**Hmgn1 – Non-histone chromosomal protein HMG-14 in Mus musculus**

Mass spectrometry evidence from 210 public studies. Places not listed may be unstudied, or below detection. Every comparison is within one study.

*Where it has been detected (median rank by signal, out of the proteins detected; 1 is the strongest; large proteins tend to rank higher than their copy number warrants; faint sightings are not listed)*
- pancreatic cancer organoids: #37 of 5100 (1 study)
- rod photoreceptors: #19 of 1100 (1 study)
- cone photoreceptors: #53 of 1100 (1 study)
- GT1-7 cells: #350 of 4200 (1 study)
- cultured microglia: #580 of 7000 (1 study)
- retina: #460 of 3100 (9 studies, middle half 170 to 730)
- skin fibroblasts: #650 of 5400 (1 study)
- kidney abscess (Mus musculus with Staphylococcus aureus): #450 of 2100 (1 study)
- liver-recruited macrophages: #730 of 4600 (1 study)
- pancreatic cancer cells: #960 of 7100 (1 study)
- Th2 cells: #970 of 7200 (1 study)
- neural stem cells: #750 of 4000 (1 study)
- lens: #690 of 3100 (2 studies, 640 to 750)
- cardiac endothelial cells: #590 of 2100 (1 study)
- B cells: #900 of 4700 (2 studies, 810 to 980)
- kidney medullary cells: #870 of 4200 (1 study)
- Y1 cells: #790 of 3400 (1 study)
- mIMCD-3 cells: #930 of 4700 (1 study)
- submandibular gland: #900 of 3900 (1 study)
- neural retina: #1200 of 6200 (2 studies, 450 to 1900)
- abscess interface (Mus musculus with Staphylococcus aureus): #710 of 2200 (1 study)
- embryonic cerebral cortex: #1100 of 5300 (1 study)
- kidney cortex: #640 of 1800 (1 study)
- splenic CD4+ T cells: #630 of 1700 (1 study)
- naive CD4+ T cells: #890 of 3100 (1 study)
- round spermatids: #1300 of 7000 (1 study)
- small cell lung cancer cells: #1200 of 5700 (1 study)
- primary myoblasts: #1000 of 4100 (1 study)
- spinal cord stem cell cultures: #1100 of 4900 (1 study)
- alveolar type 2 cells: #1100 of 3700 (1 study)
- embryonic fibroblasts: #1400 of 5100 (8 studies, middle half 1200 to 1800)
- cortical neurons: #1400 of 4900 (3 studies, 810 to 3100)
- spermatogonia: #1300 of 4600 (1 study)
- lung neutrophils: #1300 of 3800 (1 study)
- pulmonary artery smooth muscle cells: #980 of 2200 (1 study)
- gastric epithelial cells: #1400 of 4400 (1 study)
- KP-1 cells: #1300 of 3600 (1 study)
- glomerulus: #1900 of 7400 (2 studies, 1300 to 2400)
- embryonic stem cells: #1700 of 5900 (14 studies, middle half 850 to 3400)
- MEF cells: #1600 of 5100 (1 study)
- NIH-3T3 cells: #1600 of 5300 (6 studies, 610 to 2500)
- hematopoietic stem cells: #760 of 1200 (1 study)
- colon epithelium (Mus musculus with Citrobacter rodentium): #1800 of 6300 (1 study)
- EpH4 cells: #960 of 1800 (1 study)
- CD8+ T cells: #1800 of 6100 (6 studies, 1300 to 3900)
- spleen: #1700 of 5700 (4 studies, 590 to 5100)
- sublingual gland: #1400 of 3900 (1 study)
- cortical neurons (Mus musculus with West Nile virus): #1600 of 4800 (1 study)
- KPK cells: #1400 of 3700 (1 study)
- intestinal organoids: #1800 of 5300 (2 studies, 1300 to 2200)
- NCU10K cells: #1500 of 3600 (1 study)
- spinal cord neural stem cells: #1900 of 5400 (1 study)
- RAW264.7 cells: #1600 of 4000 (2 studies, 570 to 2700)
- E0771 cells: #2000 of 6000 (1 study)
- MutuDC cells: #1900 of 5200 (1 study)
- intestine: #1800 of 4500 (1 study)
- induced regulatory T cells: #1700 of 3800 (1 study)
- BV-2 cells: #2300 of 7100 (2 studies, 1000 to 3600)
- skeletal muscle: #2000 of 5300 (2 studies, 1200 to 2800)
- heart left ventricle: #1700 of 4000 (2 studies, 760 to 2700)
- heart: #1700 of 4100 (6 studies, 1200 to 3000)
- mammary xenograft tumor (Homo sapiens with Mus musculus): #2500 of 8100 (1 study)
- natural killer cells: #1900 of 4600 (1 study)
- cecum: #1800 of 4200 (1 study)
- fibroblasts: #2500 of 7900 (1 study)
- osteoclasts: #1700 of 3400 (1 study)
- immortalized bone marrow-derived macrophages: #1700 of 3200 (2 studies, 1600 to 1700)
- cancer-associated fibroblasts: #2200 of 5500 (1 study)
- circle of Willis: #1900 of 4000 (1 study)
- blood progenitor cells: #2800 of 8300 (1 study)
- B16-F10 cells: #2600 of 7400 (1 study)
- colon epithelial cells: #2100 of 4700 (4 studies, 1700 to 2900)
- Neuro-2a cells: #2300 of 5200 (2 studies, 1800 to 2700)
- Pfa1 cells: #2000 of 4100 (1 study)
- liver: #2500 of 6400 (15 studies, middle half 1400 to 3800)
- Pfa1 embryonic fibroblasts: #1700 of 2800 (1 study)
- bone marrow-derived macrophages: #2600 of 6300 (3 studies, 2400 to 4000)
- head: #2600 of 5800 (1 study)
- brain endothelial cells: #1900 of 3100 (1 study)
- CD4+ T cells: #2900 of 6600 (2 studies, 2800 to 3000)
- splenic red pulp macrophages: #2900 of 6400 (1 study)
- iKras PDAC cells: #2700 of 5100 (1 study)
- lung tumor: #2800 of 5500 (1 study)
- Th17 cells: #3000 of 6000 (1 study)
- T cells: #2800 of 5100 (4 studies, 790 to 3600)
- colon: #3300 of 7500 (3 studies, 2100 to 4900)
- activated splenocytes: #2800 of 5000 (1 study)
- hepatocytes: #3300 of 7100 (2 studies, 3300 to 3400)
- embryo: #3000 of 5700 (1 study)
- gastruloids: #2900 of 5000 (1 study)
- brain: #3600 of 7600 (3 studies, 2400 to 4700)
- posterior presomitic mesoderm: #3500 of 7400 (1 study)
- lymph node T cells: #3500 of 7000 (1 study)
- striatum: #3900 of 7800 (1 study)
- testis: #3200 of 5200 (1 study)
- pancreatic islets: #3300 of 5500 (4 studies, 720 to 5200)
- hematopoietic progenitor cells: #3700 of 6600 (1 study)
- small intestine epithelium: #3100 of 4900 (1 study)
- hippocampus: #3600 of 6200 (2 studies, 2000 to 5200)
- right ventricle: #3300 of 5100 (1 study)
- left atrium: #3400 of 5500 (1 study)
- anterior presomitic mesoderm: #4000 of 7500 (1 study)
- right atrium: #3600 of 5500 (1 study)
- embryo head: #4100 of 7400 (1 study)
- LM3 cells: #3800 of 5800 (1 study)
- thalamus: #4700 of 8800 (1 study)
- cytotoxic T cells: #3900 of 6000 (1 study)
- somites: #4400 of 7500 (1 study)
- pluripotent stem cells: #4400 of 7000 (1 study)
- Hepa 1-6 cells: #4800 of 7800 (1 study)
- kidney glomerulus: #5200 of 8800 (1 study)

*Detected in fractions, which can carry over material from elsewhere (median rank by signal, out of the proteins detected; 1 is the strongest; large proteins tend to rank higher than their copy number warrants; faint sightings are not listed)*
- dental epithelium, nucleus: #80 of 2000 (1 study)
- liver, pericentric heterochromatin: #90 of 2100 (1 study)
- pluripotent stem cells, chromatin: #170 of 5600 (1 study)
- embryonic stem cells, acid-extracted histones: #100 of 1200 (1 study)
- embryonic stem cells, nucleus: #260 of 4900 (2 studies, 250 to 260)
- pancreas, peptide fraction (molecular weight cut-off filtrate): #91 of 510 (1 study)
- retina outer nuclear layer, outer nuclear layer: #270 of 3200 (1 study)
- liver, post-nuclear supernatant: #350 of 3800 (1 study)
- forebrain excitatory neurons, nucleus: #330 of 2100 (1 study)
- embryonic stem cells, chromatin: #710 of 7900 (1 study)
- embryonic fibroblasts, chromatin gradient fraction 4: #390 of 1900 (1 study)
- leptotene/zygotene spermatocytes, chromatin: #400 of 1700 (1 study)
- stem cells, chromatin: #780 of 4300 (1 study)
- embryonic stem cells, nuclear extract: #650 of 2700 (1 study)
- cortical cultures, culture medium (Mus musculus with Human alphaherpesvirus 1): #650 of 2600 (1 study)
- GT1-7 cells, mitochondria: #770 of 3400 (1 study)
- heart left ventricle, soluble fraction: #1000 of 5500 (1 study)
- cancer-associated fibroblasts, culture medium: #850 of 3400 (1 study)
- kidney, nuclear extract: #1600 of 7200 (1 study)

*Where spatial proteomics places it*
- nuclear chromatin: E14TG2a cells
- chromatin: E14TG2a cells

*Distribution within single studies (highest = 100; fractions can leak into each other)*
- blastocyst 100
- microglia 100, cultured microglia 27, BV-2 cells 9

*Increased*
- secreted proteins in concentrated culture supernatant of mouse 9091 pancreatic cancer cells | trametinib plus nintedanib (7 days) vs untreated | 1.8-fold (n=3)
- splenic B cells from Cd23-cre mice activated for 24 h on CD40L-expressing feeder cells with IL-4 | Eif4a1 knockout vs wild type | 1.7-fold (n=3)
- mouse embryonic fibroblasts and early iPSC colonies during reprogramming with Yamanaka factors | CYLD-deficient vs wild-type, day 4 of reprogramming | 1.6-fold (n=3)
- mouse embryonic stem cell-derived gastruloids | 96 h vs 0 h | 1.7-fold (n=3)
- NP-40 soluble fraction of left ventricles of 14-17 week old mice | Rbm20 P635L knock-in vs wild type | 1.4-fold (n=6)
- hypothalamus of male diet-induced obese C57BL/6J mice | GLP-1RA vs vehicle | 1.7-fold (n=5)
- mouse MH22a hepatoma cells | tirapazamine-resistant subline (kept in 5 µM tirapazamine) vs parental line | 3.9-fold (n=3)
- mouse NIH-3T3 fibroblasts | valinomycin with oleic acid vs valinomycin alone | quantified only in Valinomycin + oleic acid (n=3)
- NIH 3T3 mouse fibroblasts embedded in 3D collagen type I matrices | anoxia vs normoxia, both in stiff collagen matrix | 1.6-fold (n=3)
- sorted male germ cells from mouse testis | early diplotene vs late pachytene spermatocytes | 28-fold (n=3)

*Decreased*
- primary B cells from mouse lymph nodes, activated in culture | LPS + IL-4 stimulation vs naive | 14-fold (n=3)
- primary B cells from mouse lymph nodes | activated vs naive | 3.3-fold (n=3)
- CD19+ B cells sorted from lymph nodes of adult C57BL/6 mice | LPS and IL-4 (24 h) vs naive | 4.7-fold (n=3)
- splenic CD23+ B cells from mice, purified and stimulated in vitro | TLR9 ligand added vs none, in wild-type B cells stimulated with anti-IgM and anti-CD40 | 1.5-fold (n=4)
- splenic CD23+ B cells from mice, purified and stimulated in vitro | TLR9 ligand added vs none, in Rock1 knockout B cells stimulated with anti-IgM and anti-CD40 | 1.5-fold (n=4)
- B cells purified from lymph nodes of adult C57BL/6 mice | anti-CD40 (40 h) vs naive | 1.6-fold (n=3)
- B cells purified from lymph nodes of adult C57BL/6 mice | anti-CD40 + IL-4 (40 h) vs naive | 3.2-fold (n=3)
- B cells purified from lymph nodes of adult C57BL/6 mice | anti-IgM (40 h) vs naive | 2.9-fold (n=3)
- B cells purified from lymph nodes of adult C57BL/6 mice | anti-IgM + anti-CD40 (40 h) vs naive | 3-fold (n=3); this study has 2 more such comparisons
- tibial bone marrow of adult male C57BL/6JCrl mice | adenine-induced chronic kidney disease vs control diet, both vehicle-treated | 1.7-fold (n=5)
- brown adipose tissue of adult mice | germline Ucp1 knockout vs wild type | 1.3-fold (n=8)
- EpCAM+ colonic epithelial cells sorted from distal colon of C57BL/6 mice | wild-type C. rodentium-attached cells (6 dpi) vs uninfected | 1.7-fold (n=3)
- EpCAM+ colonic epithelial cells sorted from distal colon of C57BL/6 mice | CRM12 C. rodentium-attached cells (6 dpi) vs uninfected | 1.7-fold (n=3)
- EpCAM+ colonic epithelial cells sorted from distal colon of C57BL/6 mice | C. rodentium-attached vs non-attached cells, CRM12 infection at 6 dpi | 1.6-fold (n=3)
- mouse embryonic fibroblasts and early iPSC colonies during reprogramming with Yamanaka factors | day 3 vs day 0 of reprogramming, CYLD-deficient | 1.8-fold (n=3)
- mini-gut organoids grown from mouse Lgr5+ intestinal stem cells in Matrigel | differentiated enterocyte-like state (Wnt inhibition with IWP-2) vs crypt-like state (Wnt stimulation with CHIR99021) | 2.6-fold (n=3)
- mini-gut organoids grown in Matrigel from mouse Lgr5+ intestinal stem cells | differentiated (Wnt inhibition, IWP-2) vs crypt-like (Wnt stimulation, CHIR99021) | 2.6-fold (n=3)
- mouse kidney medullary (KM) cells | ethanol vs untreated, in Bbs4 knockout cells | 2.7-fold (n=3)
- whole lenses of postnatal day 1 C57BL/6J mice vs whole lenses of embryonic day 15.5 C57BL/6J mice | postnatal day 1 vs embryonic day 15.5, wild type | 1.9-fold (n=3)
- mouse NIH-3T3 fibroblasts | valinomycin vs vehicle | quantified only in DMSO control (n=3)
- serum-free conditioned medium of mouse RAW264.7 macrophage cells | DMXAA (4 h) vs DMSO | 2.3-fold (n=3)
- neural retina of mice | AdipoR1 knockout vs wild type | 3.4-fold (n=6)
- sorted male germ cells from mouse testis | zygotene vs leptotene spermatocytes | quantified only in Leptotene (n=3)
- flow-sorted splenic CD4+ T cells from Plasmodium chabaudi-infected mice at day 6 of infection | activated (CD11a-positive) vs control (CD11a-negative) CD4+ T cells, in wild-type mice | 2.7-fold (n=3)
- flow-sorted splenic CD4+ T cells from Plasmodium chabaudi-infected mice at day 6 of infection | activated (CD11a-positive) vs control (CD11a-negative) CD4+ T cells, in P2rx7 knockout mice | 3.4-fold (n=3)
- subcutaneous white adipose tissue of male C57BL/6J mice | cold (5 °C) vs thermoneutral (30 °C), 3 weeks | 2.2-fold (n=5)

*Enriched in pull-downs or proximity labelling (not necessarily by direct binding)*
- mitotic lysate pellet of metaphase-arrested mouse E14Tg2a embryonic stem cells | flow-sorted mitotic chromosomes vs mitotic lysate pellet | 9.1-fold (n=3)

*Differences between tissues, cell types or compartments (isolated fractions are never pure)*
- fractions of E14 mouse embryonic stem cells | nuclear extract vs cytosolic fraction | quantified only in Nuclear extract (n=2)
- FACS-sorted cells from mouse embryonic stem cell-derived gastruloids | RFP-positive vs reporter-negative cells | 1.8-fold higher (n=3)
- Mus musculus | kidney vs brain | 1.7-fold higher (n=2)
- Mus musculus nuclear extract | kidney vs liver, ZT7 | 2.2-fold higher (n=3)
- Mus musculus | Lgr5-high cells vs Lgr5-low cells | 5.2-fold higher (n=12)
- Mus musculus | liver vs kidney | 1.9-fold lower (n=4)
- Mus musculus liver | pericentric heterochromatin vs whole nuclei, liver | 51-fold higher (n=3)
- Mus musculus nuclear extract | lung vs liver, ZT7 | 3.1-fold higher (n=3)
- Mus musculus | outer nuclear layer vs photoreceptor segments, in control mice | 16-fold higher (n=6)

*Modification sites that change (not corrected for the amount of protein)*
- S20 phosphorylation (P18608): mouse Ba/F3 pro-B cells expressing JAK2 | EPO vs untreated, wild-type JAK2 | 3-fold higher (n=4)
- S20 phosphorylation (P18608): mouse Ba/F3 pro-B cells expressing JAK2 | ruxolitinib and EPO vs EPO alone, wild-type JAK2 | 5.4-fold lower (n=4)
- S20 phosphorylation (P18608): mouse NIH3T3 cell clones stably expressing human Erk1 | day 3 vs day 1 after plating, wild-type Erk1 | 5.2-fold lower (n=3)
- S20 phosphorylation (P18608): mouse NIH3T3 cell clones stably expressing human Erk1 | day 3 vs day 1 after plating, Erk1 R84S | 2.4-fold lower (n=3)
- S20 and/or S24 phosphorylation (P18608): quiescent primary lung fibroblasts from mice, grown to confluence in culture | 450 mOsm/l medium vs 350 mOsm/l control, both at 37 °C | 3.2-fold lower (n=2)
- S20 and/or S24 phosphorylation (P18608): quiescent primary lung fibroblasts from mice, grown to confluence in culture | 32 °C vs 37 °C, both in 350 mOsm/l medium | 4.8-fold lower (n=2)
- S24 phosphorylation (P18608): mouse Ba/F3 pro-B cells expressing JAK2 | EPO vs untreated, wild-type JAK2 | 3.2-fold higher (n=4)
- S24 phosphorylation (P18608): mouse Ba/F3 pro-B cells expressing JAK2 | ruxolitinib and EPO vs EPO alone, wild-type JAK2 | 6.1-fold lower (n=4)
- S24 phosphorylation (P18608): mouse NIH3T3 cell clones stably expressing human Erk1 | day 3 vs day 1 after plating, wild-type Erk1 | 5.2-fold lower (n=3)
- S7 phosphorylation (P18608): mouse Ba/F3 pro-B cells expressing JAK2 | JAK2 V617F vs wild-type JAK2, both untreated | 3.3-fold lower (n=4)
- S7 phosphorylation (P18608): hippocampus of adult male C57BL/6N mice | pilocarpine-induced status epilepticus vs mock treatment, both 4 h after, diazepam given to both | 7.9-fold higher (n=4)
- S7 phosphorylation (P18608): hippocampus of adult male C57BL/6N mice | pilocarpine-induced status epilepticus vs mock treatment, both 24 h after, diazepam given to both | 4-fold higher (n=4)
- S7 phosphorylation (P18608): liver of mice | AgRP neuron-activating transgene vs control genotype, both with intact Npy, 4 h stimulation | 4-fold higher (n=6)
- S7 phosphorylation (P18608): quiescent primary lung fibroblasts from mice, grown to confluence in culture | 32 °C vs 37 °C, both in 350 mOsm/l medium | 4.5-fold lower (n=2)
- S84 phosphorylation (P18608): mouse Ba/F3 pro-B cells expressing JAK2 | JAK2 V617F vs wild-type JAK2, both untreated | 1.9-fold higher (n=4)
- T70 phosphorylation (D3Z607): mouse embryonic stem cells grown in SILAC medium | etoposide (0.5 µM, 4 h) vs untreated | 1.7-fold higher (n=2)